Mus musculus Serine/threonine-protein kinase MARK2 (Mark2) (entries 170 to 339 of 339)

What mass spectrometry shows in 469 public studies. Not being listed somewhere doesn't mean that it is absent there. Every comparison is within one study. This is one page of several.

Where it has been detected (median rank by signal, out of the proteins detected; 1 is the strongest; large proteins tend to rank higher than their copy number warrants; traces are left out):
- heart  no. 2600 of 4900 (11 studies, middle half 2500 to 3300)
- left atrium  no. 2700 of 5300 (2 studies, 2300 to 3100)
- tendon  no. 2300 of 3600 (1 study)
- pancreatic cancer cells  no. 3200 of 7100 (1 study)
- lineage-negative bone marrow cells  no. 2400 of 4000 (1 study)
- neural retina  no. 3000 of 6200 (2 studies, 2200 to 3800)
- ventral tegmental area  no. 2200 of 3200 (1 study)
- liver-recruited macrophages  no. 2600 of 4600 (1 study)
- inhibitory forebrain neurons  no. 2300 of 3800 (1 study)
- intestinal crypts  no. 2500 of 4100 (1 study)
- J774A.1 cells  no. 3000 of 5900 (1 study)
- diaphragm  no. 3100 of 6100 (1 study)
- sciatic nerve  no. 3300 of 7000 (3 studies, 3000 to 3500)
- cortical neurons (Mus musculus with West Nile virus)  no. 2700 of 4800 (1 study)
- visceral adipose tissue  no. 3100 of 6300 (2 studies, 2100 to 4200)
- NIH-3T3 cells  no. 3300 of 6800 (3 studies, 3100 to 4100)
- embryonic fibroblasts  no. 3200 of 6500 (16 studies, middle half 2600 to 4000)
- lung tumor  no. 3000 of 5500 (1 study)
- preMegE bone marrow progenitors  no. 2600 of 4200 (1 study)
- pancreatic islets  no. 3400 of 7200 (4 studies, 1900 to 3800)
- E0771 cells  no. 3100 of 6000 (1 study)
- left ventricle  no. 2800 of 4900 (4 studies, 2300 to 3300)
- dorsal root ganglion  no. 3800 of 8800 (2 studies, 3700 to 4000)
- C2C12 myotubes  no. 2500 of 3800 (3 studies, 1100 to 3700)
- spinal cord neural stem cells  no. 3000 of 5400 (1 study)
- muscle stem cells  no. 3200 of 5900 (2 studies, 2900 to 3400)
- bone marrow monocytes  no. 2700 of 4100 (1 study)
- liver  no. 3300 of 6200 (18 studies, middle half 2700 to 3700)
- iKras PDAC cells  no. 3000 of 5100 (1 study)
- marginal zone B cells  no. 3000 of 4900 (1 study)
- splenic marginal zone B cells  no. 3000 of 4900 (1 study)
- bEnd.3 cells  no. 3100 of 5300 (2 studies, 2900 to 3300)
- Hoxb8-derived macrophages  no. 2800 of 4300 (1 study)
- pancreatic epithelial cells  no. 3100 of 5400 (1 study)
- brainstem  no. 3100 of 5000 (2 studies, 1900 to 4200)
- BV-2 cells  no. 3400 of 6200 (3 studies, 3400 to 3700)
- circle of Willis  no. 2700 of 4000 (1 study)
- cancer-associated fibroblasts  no. 3200 of 5500 (1 study)
- peritoneal macrophages  no. 3600 of 6800 (1 study)
- subcutaneous adipose tissue  no. 4100 of 8700 (1 study)
- preCFU-E bone marrow progenitors  no. 2900 of 4400 (1 study)
- kidney medullary cells  no. 2900 of 4200 (1 study)
- soleus muscle  no. 3200 of 5000 (3 studies, 2500 to 3400)
- brown adipose tissue  no. 3400 of 5400 (4 studies, 1800 to 3700)
- B16 cells  no. 3400 of 5600 (1 study)
- Hoxb8 progenitor cells  no. 3200 of 4800 (1 study)
- fibroblasts  no. 4200 of 7900 (1 study)
- pluripotent stem cells  no. 4000 of 7000 (1 study)
- dentate gyrus  no. 3300 of 4700 (1 study)
- macrophages  no. 3600 of 5500 (2 studies)
- skeletal muscle  no. 4100 of 6500 (3 studies, 2100 to 4200)
- brain endothelial cells  no. 4100 of 6400 (2 studies, 3400 to 4800)
- B16-F10 cells  no. 4400 of 7400 (1 study)
- cardiac outflow tract  no. 4100 of 6200 (1 study)
- embryo head  no. 4600 of 7400 (1 study)
- Neuro-2a cells  no. 4700 of 7200 (2 studies, 4400 to 5100)
- spinal cord stem cell cultures  no. 5000 of 7700 (1 study)
- ovary  no. 4700 of 6900 (2 studies, 4100 to 5400)

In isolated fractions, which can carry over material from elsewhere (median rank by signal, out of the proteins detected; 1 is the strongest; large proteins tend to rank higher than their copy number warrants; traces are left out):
- brain endothelial cells, extracellular vesicles  no. 210 of 4900 (1 study)
- cerebral cortex, synaptoneurosomes  no. 500 of 8600 (1 study)
- T-cell blasts, T-cell immunological synaptosomes  no. 340 of 3300 (1 study)
- cerebral cortex, cytosol  no. 530 of 8200 (1 study)
- hippocampus, cytosol  no. 600 of 7800 (1 study)
- RAW264.7 cells, phagosomes  no. 360 of 2800 (1 study)
- brain, synaptoneurosomes  no. 590 of 4300 (1 study)
- cerebral cortex, synaptosomes  no. 800 of 6400 (2 studies, 450 to 1200)
- cerebral cortex, synaptic fraction  no. 420 of 1700 (1 study)
- T-cell blasts, exosomes  no. 800 of 3100 (1 study)
- striatum, synaptosomes  no. 1300 of 7800 (1 study)
- hippocampus, FACS-sorted mossy fiber synaptosomes  no. 720 of 2400 (1 study)
- brain, membranes  no. 1000 of 4600 (1 study)
- frontal cortex, synaptosomes  no. 860 of 3000 (1 study)
- hippocampus, synaptosomes  no. 1200 of 5000 (3 studies, 530 to 1300)
- mesothelial cells, cytosol  no. 1200 of 4200 (1 study)
- small intestinal epithelial cells, cytosol  no. 1300 of 4900 (1 study)
- stem cells, chromatin  no. 1300 of 4600 (1 study)
- heart left ventricle, soluble fraction  no. 1500 of 5500 (1 study)
- embryonic stem cells, chromatin  no. 1600 of 6100 (2 studies, 1300 to 2000)
- C2C12 cells, nucleus  no. 1700 of 5800 (1 study)
- bone marrow, cytoplasm  no. 2400 of 8000 (1 study)

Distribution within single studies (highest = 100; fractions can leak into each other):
- brain 100, kidney 63, liver 38
- thymus 100, spleen 43
- cerebral cortex 100, hippocampus 84, cerebellum 50
- brain 100, kidney 52, liver 37
- brain 100, lung 52, small intestine 50, large intestine 46, down to liver 17
- paw skin 100, sciatic nerve 53, dorsal spinal cord 51, dorsal root ganglion 41
- frontal cortex 100, hippocampus 82, olfactory bulb 68, striatum 68, down to tectum 47
- fractions of 4T1 cells: small extracellular vesicles 100, large extracellular vesicles 49, blebbisomes 45, motile vesicles 34, down to 2800 g pellet 11

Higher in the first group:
- day 4 neutrophils vs day 0 progenitors, control cells — neutrophils differentiated from mouse Hoxb8 cells for 4 days vs mouse Hoxb8 cell-derived progenitors, before differentiation — 1.8× (n=3)
- LPS (6 h) vs untreated — immortalized mouse macrophages (wild type) — 2.1× (n=3)
- LPS (24 h) vs untreated, in MARCKS knockout cells — immortalized mouse macrophages with CRISPR MARCKS knockout — 1.7× (n=3)
- Ube2h conditional knockout vs wild type — sorted blood reticulocytes of mice — 1.4× (n=3)
- Maea conditional knockout (Vav1-Cre) vs wild type — sorted blood reticulocytes of mice — 1.4× (n=2)

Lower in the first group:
- Compound 27 Elovl1 inhibitor (7 days) vs vehicle — membrane fraction of bone marrow cells from INR leukemic mice co-cultured with bone marrow endothelial cells — 1.7× (n=3)
- wild-type C. rodentium-attached cells (6 dpi) vs uninfected — EpCAM+ colonic epithelial cells sorted from distal colon of C57BL/6 mice — 1.9× (n=3)
- CRM12 C. rodentium-attached cells (6 dpi) vs uninfected — EpCAM+ colonic epithelial cells sorted from distal colon of C57BL/6 mice — 1.7× (n=3)
- R6/2 vs non-carrier, both with astrocyte-targeted ZFP — striatum of mice — 1.9× (n=3)

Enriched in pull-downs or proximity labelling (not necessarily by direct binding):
- UV cross-linked vs non-cross-linked, R6/2 model — RNA-bound peptides from brain cells of 12-week-old wild-type and R6/2 Huntington's disease model mice — quantified only in HD UV (n=5)
- Camk2a-TurboID neuron pull-down vs no-TurboID control pull-down — streptavidin pull-downs from cortex of adult mice — 2.7× (n=3)
- FLAG-Eif4a2 isoform 1 pull-down vs empty FLAG vector — anti-FLAG pull-downs from Eif4a2-knockout mouse embryonic stem cells — quantified only in Eif4a2 iso1 (n=3)
- anti-TPR IP vs control rabbit serum IP — immunoprecipitates from wild-type E16.5 foetal testes of mice — quantified only in TPR IP (n=3)
- PSD95 intrabody-TurboID vs control TurboID, AppNL-G-F mice, 1 month — biotinylated proteins captured from hippocampal CA1 pyramidal neurons of mice — 2.4× (n=4)
- Biotin-pd7SK pull-down vs scrambled Biotin-scr control — streptavidin pull-downs with biotinylated RNA oligonucleotides from lysate of mouse NSC-34 cells — 8.8× (n=3)
- anti-Neuroligin 2 IP vs anti-Gria2/3 control IP — immunoprecipitates from mouse olfactory bulb extract — 4× (n=4)

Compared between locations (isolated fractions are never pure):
- MoVes vs small EVs — extracellular vesicles from mouse 4T1 breast cancer cells — 2.6× lower (n=3)
- MoVes vs large EVs — extracellular vesicles from mouse 4T1 breast cancer cells — 1.6× lower (n=3)
- isolated brain endothelial cells vs full brain tissue — Mus musculus — 2.5× lower (n=4)
- cerebellum vs hippocampus, males — Mus musculus synaptic membranes — 2.6× lower (n=4)
- cerebellum vs frontal cortex — Mus musculus — 2× lower (n=8)
- BFP-positive vs reporter-negative cells — FACS-sorted cells from mouse embryonic stem cell-derived gastruloids — 1.8× higher (n=3)
- kidney vs brain — Mus musculus — 1.6× lower (n=2)
- kidney vs brain — Mus musculus — 1.9× lower (n=2)
- kidney vs liver, ZT4 — Mus musculus nuclear extract — 2.7× higher (n=3)
- kidney vs liver, ZT7 — Mus musculus nuclear extract — 2× higher (n=3)
- kidney vs liver, ZT10 — Mus musculus nuclear extract — 2.9× higher (n=3)
- liver vs brain — Mus musculus — 2.6× lower (n=2)
- liver vs brain — Mus musculus — 2.7× lower (n=2)
- lung vs liver, ZT7 — Mus musculus nuclear extract — 2.7× higher (n=3)
- lung vs liver, ZT10 — Mus musculus nuclear extract — 3.8× higher (n=3)
- TIS vs parental cell lysate — Mus musculus T-cell blasts — 26× higher (n=3)
- exosomes vs parental cell lysate — Mus musculus T-cell blasts — 7.7× higher (n=3)
- TIS vs parental cell lysate — Mus musculus T-cell blasts — 16× higher (n=3)
- exosomes vs parental cell lysate — Mus musculus T-cell blasts — 4.1× higher (n=3)
- thymus vs spleen — Mus musculus — 2× higher (n=3)

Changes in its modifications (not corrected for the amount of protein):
- S390 phosphorylation (Q05512): EPO vs untreated, wild-type JAK2 — mouse Ba/F3 pro-B cells expressing JAK2 — 14× lower (n=4)
- S390 phosphorylation (Q05512): ruxolitinib and EPO vs EPO alone, wild-type JAK2 — mouse Ba/F3 pro-B cells expressing JAK2 — 12× higher (n=4)
- S390 phosphorylation (Q05512): Ybx1 shRNA knockdown vs non-targeting shRNA — mouse Ba/F3 pro-B cells expressing JAK2 V617F — 1.6× higher (n=4)
- S390 phosphorylation (UID26429): 0.1 Gy X-rays vs unirradiated, 24 h after irradiation — mouse IB10 embryonic stem cells — 1.8× lower (n=6)
- S40 phosphorylation (Q05512): insulin (100 nM, 10 min) vs no insulin, in dexamethasone-treated cells — mouse 3T3-L1 adipocytes differentiated in culture — quantified only in dex insulin (n=4)
- S40 phosphorylation (Q05512): 4OHT induction of cRAF-ErT2 (2 h) vs non-induced, both with DMSO — Erk1-knockout, Erk2-null mouse embryonic stem cells expressing analogue-sensitive Erk2 Q103A and inducible cRAF-ErT2 — 1.6× higher (n=3)
- S40 phosphorylation (Q05512): 1-NM-PP1 vs DMSO pretreatment, both with 4OHT induction — Erk1-knockout, Erk2-null mouse embryonic stem cells expressing analogue-sensitive Erk2 Q103A and inducible cRAF-ErT2 — 1.7× lower (n=3)
- S40 phosphorylation (Q05512): Fgfr2 lacking exon 18 vs full-length Fgfr2 — mouse NMuMG mammary epithelial cells stably expressing the indicated construct — 1.5× lower (n=4)
- S409 phosphorylation (Q05512): full-length Fgfr2 overexpression vs GFP — mouse NMuMG mammary epithelial cells stably expressing the indicated construct — 2.4× higher (n=4)
- S409 phosphorylation (Q05512): Fgfr2 lacking exon 18 fused to Bicc1 vs full-length Fgfr2 fused to Bicc1 — mouse NMuMG mammary epithelial cells stably expressing the indicated construct — 2.5× lower (n=3)
- S445 phosphorylation (Q05512): TrkC D240A;D242A knock-in vs wild type — cortex of 4-6 week-old mice — 1.3× higher (n=4)
- S446 phosphorylation (Q05512): TrkC D240A;D242A knock-in vs wild type — hippocampus of 4-week-old mice — 1.6× higher (n=4)
- S453 phosphorylation (Q05512): insulin (100 nM, 10 min) vs no insulin, in control cells — mouse 3T3-L1 adipocytes differentiated in culture — 1.6× lower (n=6)
- S453 phosphorylation (Q05512): JAK2 V617F vs wild-type JAK2, both untreated — mouse Ba/F3 pro-B cells expressing JAK2 — 1.8× lower (n=4)
- S453 phosphorylation (Q05512): TrkC D240A;D242A knock-in vs wild type — cortex of 4-6 week-old mice — 1.4× higher (n=4)
- S453 phosphorylation (Q05512): 72 h of epiblast-like cell induction vs untreated — mouse embryonic stem cells (E14TG2a) differentiated towards epiblast-like cells — 2.2× lower (n=4)
- S453 phosphorylation (Q05512): high KCl (56 mM, 5 min) vs low KCl (5.6 mM, 5 min) — cultured hippocampal neurons from mouse embryos (DIV21) — 2.3× lower (n=4)
- S453 phosphorylation (Q05512): TrkC D240A;D242A knock-in vs wild type — hippocampus of 4-week-old mice — 1.4× higher (n=4)
- S453 phosphorylation (Q05512): day 3 vs day 1 after plating, Erk1 R84H — mouse NIH3T3 cell clones stably expressing human Erk1 — 8.2× lower (n=3)
- S453 phosphorylation (Q05512): day 3 vs day 1 after plating, Erk1 R84S — mouse NIH3T3 cell clones stably expressing human Erk1 — 2.3× lower (n=3)
- S453 phosphorylation (Q05512): BVD-523 vs no inhibitor, Erk1 R84S, day 3 — mouse NIH3T3 cell clones stably expressing human Erk1 — 4.4× lower (n=3)
- S476 phosphorylation (Q05512): EPO vs untreated, wild-type JAK2 — mouse Ba/F3 pro-B cells expressing JAK2 — 2× higher (n=4)
- S483 phosphorylation (Q05512): antimycin A vs untreated, both unstimulated — mouse 3T3-L1 adipocytes differentiated in culture — 1.5× lower (n=4)
- S483 phosphorylation (Q05512): high KCl (56 mM, 5 min) vs low KCl (5.6 mM, 5 min) — cultured hippocampal neurons from mouse embryos (DIV21) — 2.3× lower (n=4)
- S483 phosphorylation (Q05512): day 3 vs day 1 after plating, Erk1 R84H — mouse NIH3T3 cell clones stably expressing human Erk1 — 2× lower (n=3)
- S514 phosphorylation (Q05512): 72 h of epiblast-like cell induction vs untreated — mouse embryonic stem cells (E14TG2a) differentiated towards epiblast-like cells — 2.9× lower (n=4)
- S532 phosphorylation (Q05512): Ybx1 shRNA knockdown vs non-targeting shRNA — mouse Ba/F3 pro-B cells expressing JAK2 V617F — quantified only in Ybx1 knockdown (n=4)
- S532 phosphorylation (Q05512): TrkC D240A;D242A knock-in vs wild type — cortex of 4-6 week-old mice — 1.5× lower (n=4)
- S566 phosphorylation (Q05512): MEK inhibitor vs DMSO — mouse Ba/F3 pro-B cells expressing JAK2 V617F — 2× lower (n=4)
- S566 phosphorylation (UID26444): 1 Gy X-rays vs unirradiated, 5 min after irradiation — mouse IB10 embryonic stem cells — 1.6× higher (n=6)
- S568 phosphorylation (Q05512): chronic insulin vs untreated, both insulin-stimulated — mouse 3T3-L1 adipocytes differentiated in culture — 1.6× lower (n=4)
- S568 phosphorylation (Q05512): ruxolitinib and EPO vs EPO alone, wild-type JAK2 — mouse Ba/F3 pro-B cells expressing JAK2 — 1.9× lower (n=4)
- S616 phosphorylation (Q05512): insulin (100 nM, 10 min) vs no insulin, in control cells — mouse 3T3-L1 adipocytes differentiated in culture — 1.6× higher (n=6)
- S616 phosphorylation (Q05512): insulin (100 nM, 10 min) vs no insulin, in MPQ-treated cells — mouse 3T3-L1 adipocytes differentiated in culture — 1.9× higher (n=4)
- S616 phosphorylation (Q05512): chronic insulin vs untreated, both insulin-stimulated — mouse 3T3-L1 adipocytes differentiated in culture — 1.6× lower (n=4)
- S616 phosphorylation (Q05512): Ybx1 shRNA knockdown vs non-targeting shRNA — mouse Ba/F3 pro-B cells expressing JAK2 V617F — 1.9× higher (n=4)
- S616 phosphorylation (Q05512): 72 h of epiblast-like cell induction vs untreated — mouse embryonic stem cells (E14TG2a) differentiated towards epiblast-like cells — 3.9× lower (n=4)
- S616 phosphorylation (Q05512): day 3 vs day 1 after plating, Erk1 R84H — mouse NIH3T3 cell clones stably expressing human Erk1 — 4× lower (n=3)
- S618 phosphorylation (Q05512): Ybx1 shRNA knockdown vs non-targeting shRNA — mouse Ba/F3 pro-B cells expressing JAK2 V617F — 2.1× higher (n=4)
- S618 phosphorylation (UID97131): 0.1 Gy X-rays vs unirradiated, 0.5 h after irradiation — mouse IB10 embryonic stem cells — 1.6× higher (n=6)
- S628 phosphorylation (Q05512): Ybx1 shRNA knockdown vs non-targeting shRNA — mouse Ba/F3 pro-B cells expressing JAK2 V617F — 2.3× lower (n=4)
- T208 phosphorylation (Q05512): chronic insulin vs untreated, both insulin-stimulated — mouse 3T3-L1 adipocytes differentiated in culture — 1.7× lower (n=4)
- T447 phosphorylation (Q05512): high KCl (56 mM, 5 min) vs low KCl (5.6 mM, 5 min) — cultured hippocampal neurons from mouse embryos (DIV21) — 1.5× lower (n=4)
- T593 phosphorylation (Q05512): JAK2 V617F vs wild-type JAK2, both untreated — mouse Ba/F3 pro-B cells expressing JAK2 — 3.4× lower (n=4)
- T593 phosphorylation (Q05512): Fgfr2 lacking exon 18 overexpression vs GFP — mouse NMuMG mammary epithelial cells stably expressing the indicated construct — quantified only in Fgfr2-dE18 (n=4)
- T593 phosphorylation (Q05512): Fgfr2 lacking exon 18 vs full-length Fgfr2 — mouse NMuMG mammary epithelial cells stably expressing the indicated construct — quantified only in Fgfr2-dE18 (n=4)